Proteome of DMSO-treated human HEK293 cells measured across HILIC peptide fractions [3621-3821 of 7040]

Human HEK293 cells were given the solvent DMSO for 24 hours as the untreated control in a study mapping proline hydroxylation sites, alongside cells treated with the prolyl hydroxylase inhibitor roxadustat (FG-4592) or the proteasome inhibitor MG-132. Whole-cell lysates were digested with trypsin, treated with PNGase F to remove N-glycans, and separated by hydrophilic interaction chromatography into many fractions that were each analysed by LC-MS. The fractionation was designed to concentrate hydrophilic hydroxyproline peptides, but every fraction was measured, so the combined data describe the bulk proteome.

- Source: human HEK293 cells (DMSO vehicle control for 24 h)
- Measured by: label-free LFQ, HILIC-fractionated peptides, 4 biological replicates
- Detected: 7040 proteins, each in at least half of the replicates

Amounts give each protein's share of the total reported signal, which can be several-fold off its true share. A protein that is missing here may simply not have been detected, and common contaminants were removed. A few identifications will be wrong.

Glucocorticoid receptor (NR3C1): 28 ppm; DNA polymerase epsilon catalytic subunit A (POLE): 28 ppm; Lysosomal acid lipase/cholesteryl ester hydrolase (LIPA): 28 ppm; Schlafen family member 11 (SLFN11): 28 ppm; SPRY domain-containing protein 4 (SPRYD4): 28 ppm; Exocyst complex component 5 (EXOC5): 28 ppm; Lysophospholipase-like protein 1 (LYPLAL1): 27 ppm; Serine/threonine-protein kinase 25 (STK25): 27 ppm; PTB domain-containing engulfment adapter protein 1 (GULP1): 27 ppm; FH1/FH2 domain-containing protein 1 (FHOD1): 27 ppm; Vesicle-associated membrane protein 2 (VAMP2): 27 ppm; Charged multivesicular body protein 4c (CHMP4C): 27 ppm; Protein SCAF11 (SCAF11): 27 ppm; Sentrin-specific protease 2 (SENP2): 27 ppm; Malonate--CoA ligase ACSF3, mitochondrial (ACSF3): 27 ppm; N-acetyltaurine hydrolase (PTER): 27 ppm; Pseudouridylate synthase RPUSD2 (RPUSD2): 27 ppm; Protein O-mannose kinase (POMK): 27 ppm; Regulator of nonsense transcripts 2 (UPF2): 27 ppm; BTB/POZ domain-containing protein KCTD5 (KCTD5): 27 ppm.
Inner centromere protein (INCENP): 27 ppm; FK506-binding protein 15 (FKBP15): 27 ppm; Transcription intermediary factor 1-alpha (TRIM24): 27 ppm; Ubiquitin-like protein 7 (UBL7): 27 ppm; Oxidized purine nucleoside triphosphate hydrolase (NUDT1): 27 ppm; Axin interactor, dorsalization-associated protein (AIDA): 27 ppm; Natural cytotoxicity triggering receptor 3 ligand 1 (NCR3LG1): 27 ppm; Ubiquitin-conjugating enzyme E2 R2 (UBE2R2): 27 ppm; STING ER exit protein (STEEP1): 27 ppm; Conserved oligomeric Golgi complex subunit 4 (COG4): 27 ppm; Chromodomain-helicase-DNA-binding protein 8 (CHD8): 27 ppm; Microtubule-associated protein RP/EB family member 3 (MAPRE3): 27 ppm; Dynamin-1 (DNM1): 27 ppm; CTD small phosphatase-like protein 2 (CTDSPL2): 27 ppm; Serine/threonine-protein kinase VRK2 (VRK2): 27 ppm; rRNA-processing protein UTP23 homolog (UTP23): 27 ppm; Protein LLP homolog (LLPH): 27 ppm; ATP synthase F(1) complex subunit epsilon, mitochondrial (ATP5F1E/ATP5F1EP2): 27 ppm; Pyruvate dehydrogenase phosphatase regulatory subunit, mitochondrial (PDPR): 27 ppm; MICAL-like protein 1 (MICALL1): 27 ppm.
p21-activated protein kinase-interacting protein 1 (PAK1IP1): 27 ppm; Protein FAM3C (FAM3C): 27 ppm; SAM and SH3 domain-containing protein 1 (SASH1): 27 ppm; Charged multivesicular body protein 1b (CHMP1B): 27 ppm; Tether containing UBX domain for GLUT4 (ASPSCR1): 27 ppm; Vacuole membrane protein 1 (VMP1): 27 ppm; Alanine aminotransferase 2 (GPT2): 27 ppm; Erbin (ERBIN): 27 ppm; Pre-mRNA-splicing factor SLU7 (SLU7): 27 ppm; Dehydrogenase/reductase SDR family member 2, mitochondrial (DHRS2): 27 ppm; Actin-binding protein WASF1 (WASF1): 27 ppm; Leucine--tRNA ligase, mitochondrial (LARS2): 27 ppm; ERI1 exoribonuclease 3 (ERI3): 27 ppm; Anaphase-promoting complex subunit 2 (ANAPC2): 27 ppm; Tuberin (TSC2): 27 ppm; BRISC and BRCA1-A complex member 1 (BABAM1): 27 ppm; Acid sphingomyelinase-like phosphodiesterase 3b (SMPDL3B): 27 ppm; Recombining binding protein suppressor of hairless (RBPJ): 27 ppm; Guanine nucleotide-exchange factor SEC12 (PREB): 27 ppm; Immunity-related GTPase family Q protein (IRGQ): 27 ppm.
Intraflagellar transport protein 140 homolog (IFT140): 27 ppm; DNA-directed RNA polymerase III subunit RPC10 (POLR3K): 27 ppm; Condensin-2 complex subunit G2 (NCAPG2): 27 ppm; Ubiquinone biosynthesis protein COQ9, mitochondrial (COQ9): 27 ppm; Conserved oligomeric Golgi complex subunit 2 (COG2): 27 ppm; Putative nascent polypeptide-associated complex subunit alpha-like protein (NACA4P): 27 ppm; Cysteine protease ATG4B (ATG4B): 27 ppm; E3 ubiquitin-protein ligase AMFR (AMFR): 27 ppm; Adaptin ear-binding coat-associated protein 1 (NECAP1): 27 ppm; Cip1-interacting zinc finger protein (CIZ1): 27 ppm; Motile sperm domain-containing protein 2 (MOSPD2): 26 ppm; Zinc finger FYVE domain-containing protein 16 (ZFYVE16): 26 ppm; NADH dehydrogenase [ubiquinone] 1 alpha subcomplex subunit 1 (NDUFA1): 26 ppm; Homer protein homolog 1 (HOMER1): 26 ppm; Protein CASC3 (CASC3): 26 ppm; Glypican-4 (GPC4): 26 ppm; Epidermal growth factor receptor (EGFR): 26 ppm; AN1-type zinc finger protein 6 (ZFAND6): 26 ppm; Metalloreductase STEAP3 (STEAP3): 26 ppm; Histone deacetylase complex subunit SAP30 (SAP30): 26 ppm.
Annexin A3 (ANXA3): 26 ppm; G patch domain-containing protein 11 (GPATCH11): 26 ppm; Dihydroorotate dehydrogenase (quinone), mitochondrial (DHODH): 26 ppm; Syntaxin-17 (STX17): 26 ppm; Protein PRR14L (PRR14L): 26 ppm; Ankyrin repeat and SAM domain-containing protein 1A (ANKS1A): 26 ppm; Diphosphoinositol polyphosphate phosphohydrolase 1 (NUDT3): 26 ppm; Endoribonuclease Dicer (DICER1): 26 ppm; COMM domain-containing protein 8 (COMMD8): 26 ppm; E3 ubiquitin-protein ligase RNF181 (RNF181): 26 ppm; G patch domain-containing protein 8 (GPATCH8): 26 ppm; MOB kinase activator 2 (MOB2): 26 ppm; BRISC complex subunit Abraxas 2 (ABRAXAS2): 26 ppm; Receptor-interacting serine/threonine-protein kinase 1 (RIPK1): 26 ppm; Translation factor GUF1, mitochondrial (GUF1): 26 ppm; Protein virilizer homolog (VIRMA): 26 ppm; Adenosylhomocysteinase 3 (AHCYL2): 26 ppm; Centrosome-associated protein 350 (CEP350): 26 ppm; Glycine cleavage system H protein, mitochondrial (GCSH): 26 ppm; PWWP domain-containing protein 2A (PWWP2A): 26 ppm.
Long-chain-fatty-acid--CoA ligase 1 (ACSL1): 26 ppm; Mitochondrial potassium channel (CCDC51): 26 ppm; Protein TASOR 2 (TASOR2): 26 ppm; CDK2-associated and cullin domain-containing protein 1 (CACUL1): 26 ppm; Acyl-coenzyme A diphosphatase NUDT19 (NUDT19): 26 ppm; Protein phosphatase 1B (PPM1B): 26 ppm; Pecanex-like protein 3 (PCNX3): 26 ppm; NADH dehydrogenase [ubiquinone] 1 alpha subcomplex subunit 11 (NDUFA11): 26 ppm; Proto-oncogene tyrosine-protein kinase Src (SRC): 26 ppm; Transcription initiation factor TFIID subunit 6 (TAF6): 26 ppm; Threonylcarbamoyladenosine tRNA methylthiotransferase (CDKAL1): 26 ppm; Uncharacterized protein CXorf38 (CXorf38): 26 ppm; Activating signal cointegrator 1 complex subunit 1 (ASCC1): 26 ppm; Golgin subfamily A member 3 (GOLGA3): 26 ppm; Ubiquinol-cytochrome c reductase complex assembly factor 2 (UQCC2): 26 ppm; Serine/arginine-rich splicing factor 8 (SRSF8): 26 ppm; tRNA (34-2'-O)-methyltransferase regulator WDR6 (WDR6): 26 ppm; Nuclear receptor coactivator 2 (NCOA2): 26 ppm; Putative phospholipase B-like 2 (PLBD2): 26 ppm; WASH complex subunit 5 (WASHC5): 26 ppm.
GPALPP motifs-containing protein 1 (GPALPP1): 26 ppm; Signal transducer and activator of transcription 5B (STAT5B): 26 ppm; Long-chain fatty acid transport protein 4 (SLC27A4): 26 ppm; Mitochondrial import inner membrane translocase subunit Tim10 (TIMM10): 26 ppm; Programmed cell death protein 2 (PDCD2): 26 ppm; Katanin p60 ATPase-containing subunit A1 (KATNA1): 26 ppm; Transmembrane protein 41A (TMEM41A): 26 ppm; KH homology domain-containing protein 4 (KHDC4): 26 ppm; Mothers against decapentaplegic homolog 4 (SMAD4): 26 ppm; Small ribosomal subunit protein uS15m (MRPS15): 26 ppm; ADP-ribosylation factor-like protein 6-interacting protein 1 (ARL6IP1): 26 ppm; Actin filament-associated protein 1 (AFAP1): 26 ppm; Unconventional myosin-IXb (MYO9B): 26 ppm; Zinc finger protein 776 (ZNF776): 26 ppm; Plasma alpha-L-fucosidase (FUCA2): 26 ppm; Trimethylguanosine synthase (TGS1): 26 ppm; Mitotic-spindle organizing protein 2A (MZT2A): 25 ppm; Dehydrogenase/reductase SDR family member 4 (DHRS4): 25 ppm; A-kinase anchor protein 11 (AKAP11): 25 ppm; DNL-type zinc finger protein (DNLZ): 25 ppm.
Phosphatidylserine synthase 1 (PTDSS1): 25 ppm; Regulator of microtubule dynamics protein 1 (RMDN1): 25 ppm; MAX gene-associated protein (MGA): 25 ppm; Adenosine 5'-monophosphoramidase HINT3 (HINT3): 25 ppm; Golgi to ER traffic protein 4 homolog (GET4): 25 ppm; Serine/threonine-protein kinase PAK 4 (PAK4): 25 ppm; EKC/KEOPS complex subunit TP53RK (TP53RK): 25 ppm; Ceramide transfer protein (CERT1): 25 ppm; Integrator complex subunit 7 (INTS7): 25 ppm; TATA box-binding protein-like 1 (TBPL1): 25 ppm; Ras-related protein Rap-2a (RAP2A): 25 ppm; E3 ubiquitin-protein ligase ZNRF2 (ZNRF2): 25 ppm; TBC1 domain family member 13 (TBC1D13): 25 ppm; Set1/Ash2 histone methyltransferase complex subunit ASH2 (ASH2L): 25 ppm; Apoptosis-stimulating of p53 protein 2 (TP53BP2): 25 ppm; Non-structural maintenance of chromosomes element 4 homolog A (NSMCE4A): 25 ppm; COX assembly mitochondrial protein 2 homolog (CMC2): 25 ppm; Formin-like protein 2 (FMNL2): 25 ppm; STE20/SPS1-related proline-alanine-rich protein kinase (STK39): 25 ppm; Beta-glucuronidase (GUSB): 25 ppm.
Chromodomain-helicase-DNA-binding protein 3 (CHD3): 25 ppm; Glutamyl-tRNA(Gln) amidotransferase subunit C, mitochondrial (GATC): 25 ppm; Histone-lysine N-methyltransferase SETD1A (SETD1A): 25 ppm; NudC domain-containing protein 3 (NUDCD3): 25 ppm; 3-phosphoinositide-dependent protein kinase 1 (PDPK1): 25 ppm; HLA class I histocompatibility antigen, B alpha chain (HLA-B): 25 ppm; Serine/threonine-protein kinase 24 (STK24): 25 ppm; Cell division cycle-associated 7-like protein (CDCA7L): 25 ppm; Na(+)/H(+) exchange regulatory cofactor NHE-RF2 (NHERF2): 25 ppm; Transcriptional adapter 3 (TADA3): 25 ppm; Serine/threonine-protein kinase Nek9 (NEK9): 25 ppm; Serine/threonine-protein kinase 4 (STK4): 25 ppm; GMP reductase 2 (GMPR2): 25 ppm; CXXC-type zinc finger protein 1 (CXXC1): 25 ppm; Mitochondrial 2-oxodicarboxylate carrier (SLC25A21): 25 ppm; Chromodomain-helicase-DNA-binding protein 7 (CHD7): 25 ppm; Peroxisomal biogenesis factor 19 (PEX19): 25 ppm; Peptidyl-prolyl cis-trans isomerase FKBP14 (FKBP14): 25 ppm; Ribonucleoprotein PTB-binding 2 (RAVER2): 25 ppm; DDB1- and CUL4-associated factor 8 (DCAF8): 25 ppm.
Large subunit GTPase 1 homolog (LSG1): 25 ppm; Eukaryotic translation initiation factor 2D (EIF2D): 25 ppm; Shieldin complex subunit 3 (SHLD3): 25 ppm; DNA/RNA-binding protein KIN17 (KIN): 25 ppm; Protein KTI12 homolog (KTI12): 25 ppm; Protein NEDD1 (NEDD1): 25 ppm; Nucleoporin NUP42 (NUP42): 25 ppm; TRPM8 channel-associated factor 1 (TCAF1): 25 ppm; COMM domain-containing protein 10 (COMMD10): 25 ppm; Non-structural maintenance of chromosomes element 1 homolog (NSMCE1): 25 ppm; Cingulin (CGN): 25 ppm; Methyl-CpG-binding domain protein 1 (MBD1): 25 ppm; Ashwin (C2orf49): 25 ppm; Mitochondrial carrier homolog 1 (MTCH1): 25 ppm; Leucine carboxyl methyltransferase 1 (LCMT1): 25 ppm; Serine/Arginine-related protein 53 (RSRC1): 25 ppm; Cyclin-dependent kinase 8 (CDK8): 25 ppm; Eukaryotic translation initiation factor 4E-binding protein 2 (EIF4EBP2): 25 ppm; Transcriptional coactivator YAP1 (YAP1): 25 ppm; Adenomatous polyposis coli protein (APC): 25 ppm.
DNA excision repair protein ERCC-6-like (ERCC6L): 25 ppm.